DJ-1 Maillard deglycase in Gallus gallus

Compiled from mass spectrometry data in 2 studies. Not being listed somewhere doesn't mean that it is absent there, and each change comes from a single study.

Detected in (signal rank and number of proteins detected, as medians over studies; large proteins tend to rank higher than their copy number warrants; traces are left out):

* breast muscle — no. 89 of 1300 (1 study)
* chondrogenic micromass culture — no. 810 of 5900 (1 study)

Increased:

* day 15 vs day 1 of chondrogenic culture, in chondrogenic micromass cultures from chicken embryonic limb bud chondroprogenitor cells: 2.1× (n=3)
* day 6 vs day 1 of chondrogenic culture, in chondrogenic micromass cultures from chicken embryonic limb bud chondroprogenitor cells: 2.6× (n=3)